Title: Proteome of wild-type Escherichia coli BW25113 in exponential phase in Mueller Hinton broth (rows 1–264 of 2383)

Wild-type Escherichia coli K-12 strain BW25113, the parent of the Keio deletion collection, was grown aerobically in Mueller Hinton broth to mid-exponential phase. Whole cells were lysed with lysozyme, detergent and sonication, and the proteins were precipitated with trichloroacetic acid, digested with trypsin and measured by label-free data-independent acquisition. The strain served as the reference for deletions of the outer membrane efflux channel TolC and its lipoprotein partner YbjP.

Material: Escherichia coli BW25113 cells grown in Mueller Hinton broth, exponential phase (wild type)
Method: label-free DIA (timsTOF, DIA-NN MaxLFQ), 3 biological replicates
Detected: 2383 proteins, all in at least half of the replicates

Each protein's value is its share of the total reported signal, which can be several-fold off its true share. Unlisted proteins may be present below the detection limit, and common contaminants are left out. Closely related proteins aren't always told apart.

Symbol	Protein name	Amount (%)
tufA/tufB	Elongation factor Tu 1	2.8
rplL	Large ribosomal subunit protein bL12	2.4
fliC	Flagellin	1.6
rbsB	Ribose import binding protein RbsB	1.6
ompF	Outer membrane porin F	1.6
rpsC	Small ribosomal subunit protein uS3	1.5
acpP	Acyl carrier protein	1.4
rplA	Large ribosomal subunit protein uL1	1.2
ompA	Outer membrane protein A	1.2
lpp	Major outer membrane lipoprotein Lpp	1.1
rpsJ	Small ribosomal subunit protein uS10	1.1
rplI	Large ribosomal subunit protein bL9	1.1
rpsD	Small ribosomal subunit protein uS4	0.89
rplJ	Large ribosomal subunit protein uL10	0.86
tnaA	Tryptophanase	0.84
garR	2-hydroxy-3-oxopropionate reductase	0.83
rplO	Large ribosomal subunit protein uL15	0.82
rpmD	Large ribosomal subunit protein uL30	0.82
hupA	DNA-binding protein HU-alpha	0.82
rplQ	Large ribosomal subunit protein bL17	0.81
rpsQ	Small ribosomal subunit protein uS17	0.81
rpsA	Small ribosomal subunit protein bS1	0.8
rpsE	Small ribosomal subunit protein uS5	0.8
rplD	Large ribosomal subunit protein uL4	0.78
rplX	Large ribosomal subunit protein uL24	0.77
ompC	Outer membrane porin C	0.76
rpmB	Large ribosomal subunit protein bL28	0.75
rplB	Large ribosomal subunit protein uL2	0.73
hns	DNA-binding protein H-NS	0.71
rpsM	Small ribosomal subunit protein uS13	0.68
rplE	Large ribosomal subunit protein uL5	0.68
rplV	Large ribosomal subunit protein uL22	0.67
rpsR	Small ribosomal subunit protein bS18	0.66
rpsI	Small ribosomal subunit protein uS9	0.63
rplY	Large ribosomal subunit protein bL25	0.63
groEL	Chaperonin GroEL	0.63
rplC	Large ribosomal subunit protein uL3	0.62
rplF	Large ribosomal subunit protein uL6	0.61
fusA	Elongation factor G	0.6
rpsK	Small ribosomal subunit protein uS11	0.58
ahpC	Alkyl hydroperoxide reductase C	0.57
rplT	Large ribosomal subunit protein bL20	0.56
sucC	Succinate--CoA ligase [ADP-forming] subunit beta	0.56
rplU	Large ribosomal subunit protein bL21	0.56
rpsG	Small ribosomal subunit protein uS7	0.54
cspE	Cold shock-like protein CspE	0.52
rplN	Large ribosomal subunit protein uL14	0.51
rpsB	Small ribosomal subunit protein uS2	0.51
sucB	Dihydrolipoyllysine-residue succinyltransferase component of 2-oxoglutarate dehydrogenase complex	0.51
sucD	Succinate--CoA ligase [ADP-forming] subunit alpha	0.51
gapA	Glyceraldehyde-3-phosphate dehydrogenase A	0.49
rplP	Large ribosomal subunit protein uL16	0.48
rplR	Large ribosomal subunit protein uL18	0.48
rpsN	Small ribosomal subunit protein uS14	0.47
atpE	ATP synthase subunit c	0.47
dnaK	Chaperone protein DnaK	0.46
gatZ	D-tagatose-1,6-bisphosphate aldolase subunit GatZ	0.46
rplM	Large ribosomal subunit protein uL13	0.46
cspC	Cold shock-like protein CspC	0.45
tsf	Elongation factor Ts	0.45
rpsH	Small ribosomal subunit protein uS8	0.44
rplK	Large ribosomal subunit protein uL11	0.44
icd	Isocitrate dehydrogenase [NADP]	0.43
rpsP	Small ribosomal subunit protein bS16	0.43
rpsT	Small ribosomal subunit protein bS20	0.43
groES	Co-chaperonin GroES	0.42
tig	Trigger factor	0.42
fabB	3-oxoacyl-[acyl-carrier-protein] synthase 1	0.4
rplS	Large ribosomal subunit protein bL19	0.39
ppa	Inorganic pyrophosphatase	0.39
aceE	Pyruvate dehydrogenase E1 component	0.38
tpx	Thiol peroxidase	0.35
pal	Peptidoglycan-associated lipoprotein	0.35
dppA	Dipeptide-binding protein	0.34
rpsF	Small ribosomal subunit protein bS6	0.33
talB	Transaldolase B	0.33
rpmC	Large ribosomal subunit protein uL29	0.32
gatY	D-tagatose-1,6-bisphosphate aldolase subunit GatY	0.31
mdh	Malate dehydrogenase	0.31
rpoA	DNA-directed RNA polymerase subunit alpha	0.3
rpsS	Small ribosomal subunit protein uS19	0.29
atpD	ATP synthase subunit beta	0.29
tsr	Methyl-accepting chemotaxis protein I	0.28
eno	Enolase	0.28
pflB	Formate acetyltransferase 1	0.28
oppA	Periplasmic oligopeptide-binding protein OppA	0.28
ndk	Nucleoside diphosphate kinase	0.28
atpA	ATP synthase subunit alpha	0.27
mglB	D-galactose/methyl-galactoside binding periplasmic protein MglB	0.27
skp	Chaperone protein Skp	0.26
sdhA	Succinate dehydrogenase flavoprotein subunit	0.26
lpdA	Dihydrolipoyl dehydrogenase	0.26
rpsL	Small ribosomal subunit protein uS12	0.25
pgk	Phosphoglycerate kinase	0.24
nanA	N-acetylneuraminate lyase	0.24
rpsO	Small ribosomal subunit protein uS15	0.23
rpmG	Large ribosomal subunit protein bL33	0.22
gltA	Citrate synthase	0.22
ompX	Outer membrane protein X	0.22
rpmF	Large ribosomal subunit protein bL32	0.22
gatC	PTS system galactitol-specific EIIC component	0.21
rpoB	DNA-directed RNA polymerase subunit beta	0.21
grpE	Protein GrpE	0.2
fabA	3-hydroxydecanoyl-[acyl-carrier-protein] dehydratase	0.19
gnd	6-phosphogluconate dehydrogenase, decarboxylating	0.18
sucA	2-oxoglutarate dehydrogenase E1 component	0.18
gatA	PTS system galactitol-specific EIIA component	0.18
rpsU	Small ribosomal subunit protein bS21	0.18
acnB	Aconitate hydratase B	0.18
frr	Ribosome-recycling factor	0.18
tktA	Transketolase 1	0.18
aceA	Isocitrate lyase	0.17
sodA	Superoxide dismutase [Mn]	0.17
aspA	Aspartate ammonia-lyase	0.17
atpF	ATP synthase subunit b	0.17
glpK	Glycerol kinase	0.17
rbsD	D-ribose pyranase	0.17
crr	PTS system glucose-specific EIIA component	0.17
rpmE	Large ribosomal subunit protein bL31	0.17
fabI	Enoyl-[acyl-carrier-protein] reductase [NADH] FabI	0.17
gpmA	2,3-bisphosphoglycerate-dependent phosphoglycerate mutase	0.17
glpT	Glycerol-3-phosphate transporter	0.17
cheW	Chemotaxis protein CheW	0.16
iscU	Iron-sulfur cluster assembly scaffold protein IscU	0.16
fumA	Fumarate hydratase class I, aerobic	0.16
lysS	Lysine--tRNA ligase	0.16
deoD	Purine nucleoside phosphorylase DeoD-type	0.15
sodB	Superoxide dismutase [Fe]	0.15
pckA	Phosphoenolpyruvate carboxykinase (ATP)	0.15
treB	PTS system trehalose-specific EIIBC component	0.15
aceF	Dihydrolipoyllysine-residue acetyltransferase component of pyruvate dehydrogenase complex	0.15
iscS	Cysteine desulfurase IscS	0.15
prs	Ribose-phosphate pyrophosphokinase	0.15
tdcF	Putative reactive intermediate deaminase TdcF	0.15
rpmA	Large ribosomal subunit protein bL27	0.15
ppsA	Phosphoenolpyruvate synthase	0.14
fabG	3-oxoacyl-[acyl-carrier-protein] reductase FabG	0.14
sdaC	Serine transporter SdaC	0.14
lamB	Maltoporin	0.14
ridA	2-iminobutanoate/2-iminopropanoate deaminase	0.14
secB	Protein-export protein SecB	0.14
yajG	Uncharacterized lipoprotein YajG	0.14
rbsK	Ribokinase	0.13
rho	Transcription termination factor Rho	0.13
rpoC	DNA-directed RNA polymerase subunit beta'	0.13
malE	Maltose/maltodextrin-binding periplasmic protein	0.13
hisC	Histidinol-phosphate aminotransferase	0.13
accB	Biotin carboxyl carrier protein of acetyl-CoA carboxylase	0.12
efp	Elongation factor P	0.12
fxsA	UPF0716 protein FxsA	0.12
slyB	Outer membrane lipoprotein SlyB	0.12
rpoZ	DNA-directed RNA polymerase subunit omega	0.12
fbaA	Fructose-bisphosphate aldolase class 2	0.12
sdhB	Succinate dehydrogenase iron-sulfur subunit	0.11
yajC	Sec translocon accessory complex subunit YajC	0.11
htpG	Chaperone protein HtpG	0.11
rbsC	Ribose import permease protein RbsC	0.11
atpG	ATP synthase gamma chain	0.11
sdaB	L-serine dehydratase 2	0.11
adk	Adenylate kinase	0.11
trpS	Tryptophan--tRNA ligase	0.11
galU	UTP--glucose-1-phosphate uridylyltransferase	0.1
dadA	D-amino acid dehydrogenase	0.1
pykF	Pyruvate kinase I	0.1
pnp	Polyribonucleotide nucleotidyltransferase	0.1
leuS	Leucine--tRNA ligase	0.1
tar	Methyl-accepting chemotaxis protein II	0.099
proS	Proline--tRNA ligase	0.099
cysK	Cysteine synthase A	0.099
gatB	PTS system galactitol-specific EIIB component	0.098
pheS	Phenylalanine--tRNA ligase alpha subunit	0.097
infB	Translation initiation factor IF-2	0.097
glyS	Glycine--tRNA ligase beta subunit	0.096
fkpA	FKBP-type peptidyl-prolyl cis-trans isomerase FkpA	0.096
trxA	Thioredoxin 1	0.096
thrS	Threonine--tRNA ligase	0.095
cspA	Cold shock protein CspA	0.094
wzzB	Chain length determinant protein	0.094
hslV	ATP-dependent protease subunit HslV	0.092
glyA	Serine hydroxymethyltransferase	0.091
crp	DNA-binding transcriptional dual regulator CRP	0.09
gatD	Galactitol 1-phosphate 5-dehydrogenase	0.089
ssb	Single-stranded DNA-binding protein	0.089
grcA	Autonomous glycyl radical cofactor	0.089
fabF	3-oxoacyl-[acyl-carrier-protein] synthase 2	0.089
nmpC	Putative outer membrane porin protein NmpC	0.089
serS	Serine--tRNA ligase	0.088
cheY	Chemotaxis protein CheY	0.088
pheT	Phenylalanine--tRNA ligase beta subunit	0.087
cyoB	Cytochrome bo(3) ubiquinol oxidase subunit 1	0.087
ihfA	Integration host factor subunit alpha	0.087
aldA	Lactaldehyde dehydrogenase	0.087
treC	Trehalose-6-phosphate hydrolase	0.086
asnS	Asparagine--tRNA ligase	0.086
slyD	FKBP-type peptidyl-prolyl cis-trans isomerase SlyD	0.085
secG	Protein-export membrane protein SecG	0.084
upp	Uracil phosphoribosyltransferase	0.083
purA	Adenylosuccinate synthetase	0.083
miaB	tRNA-2-methylthio-N(6)-dimethylallyladenosine synthase	0.083
mreB	Cell shape-determining protein MreB	0.083
lldD	L-lactate dehydrogenase	0.083
infC	Translation initiation factor IF-3	0.082
btsT	Pyruvate/proton symporter BtsT	0.082
malP	Maltodextrin phosphorylase	0.081
nagE	PTS system N-acetylglucosamine-specific EIICBA component	0.081
aer	Aerotaxis receptor	0.081
nanE	Putative N-acetylmannosamine-6-phosphate 2-epimerase	0.08
nusG	Transcription termination/antitermination protein NusG	0.079
ibpA	Small heat shock protein IbpA	0.079
maoP	Macrodomain Ori protein	0.078
dapD	2,3,4,5-tetrahydropyridine-2,6-dicarboxylate N-succinyltransferase	0.078
rbsA	Ribose import ATP-binding protein RbsA	0.075
glpQ	Glycerophosphodiester phosphodiesterase, periplasmic	0.075
fabZ	3-hydroxyacyl-[acyl-carrier-protein] dehydratase FabZ	0.075
hslU	ATP-dependent protease ATPase subunit HslU	0.075
minD	Septum site-determining protein MinD	0.075
infA	Translation initiation factor IF-1	0.074
maeB	NADP-dependent malic enzyme	0.074
tolC	Outer membrane protein TolC	0.074
dps	DNA protection during starvation protein	0.073
ppiB	Peptidyl-prolyl cis-trans isomerase B	0.072
ribE	6,7-dimethyl-8-ribityllumazine synthase	0.072
flgL	Flagellar hook-associated protein 3	0.071
ftsZ	Cell division protein FtsZ	0.07
glnA	Glutamine synthetase	0.069
greA	Transcription elongation factor GreA	0.069
fabD	Malonyl CoA-acyl carrier protein transacylase	0.069
accC	Biotin carboxylase	0.069
lepB	Signal peptidase I	0.068
gadB	Glutamate decarboxylase beta	0.068
recA	Protein RecA	0.068
nusA	Transcription termination/antitermination protein NusA	0.068
eda	KHG/KDPG aldolase	0.068
lrp	Leucine-responsive regulatory protein	0.068
yeiP	Elongation factor P-like protein	0.068
fbp	Fructose-1,6-bisphosphatase class 1	0.067
pyrG	CTP synthase	0.067
nrdA	Ribonucleoside-diphosphate reductase 1 subunit alpha	0.066
ettA	Energy-dependent translational throttle protein EttA	0.066
garL	5-keto-4-deoxy-D-glucarate aldolase	0.066
proQ	RNA chaperone ProQ	0.066
ykgF	Uncharacterized electron transport protein YkgF	0.066
yfcZ	UPF0381 protein YfcZ	0.065
sspA	Stringent starvation protein A	0.065
atpH	ATP synthase subunit delta	0.065
fldA	Flavodoxin 1	0.064
nagB	Glucosamine-6-phosphate deaminase	0.064
nuoC	NADH-quinone oxidoreductase subunit C/D	0.064
yhdE	dTTP/UTP pyrophosphatase	0.064
asd	Aspartate-semialdehyde dehydrogenase	0.063
alaS	Alanine--tRNA ligase	0.063
hupB	DNA-binding protein HU-beta	0.063
fklB	FKBP-type 22 kDa peptidyl-prolyl cis-trans isomerase	0.063
gpt	Xanthine-guanine phosphoribosyltransferase	0.063
prfB	Peptide chain release factor RF2	0.062
hfq	RNA-binding protein Hfq	0.061
nfuA	Fe/S biogenesis protein NfuA	0.061
fabH	Beta-ketoacyl-[acyl-carrier-protein] synthase III	0.06
trmA	tRNA/tmRNA (uracil-C(5))-methyltransferase	0.06
arcA	Aerobic respiration control protein ArcA	0.06
apt	Adenine phosphoribosyltransferase	0.06
glpD	Aerobic glycerol-3-phosphate dehydrogenase	0.059
putA	Bifunctional protein PutA	0.059
gcvH	Glycine cleavage system H protein	0.059

Elongation factor Tu and a long run of ribosomal proteins fill the top, as expected for rapidly dividing cells. Flagellin also ranks near the top. Abundant envelope proteins include the porins OmpF and OmpC, OmpA and the Braun lipoprotein Lpp.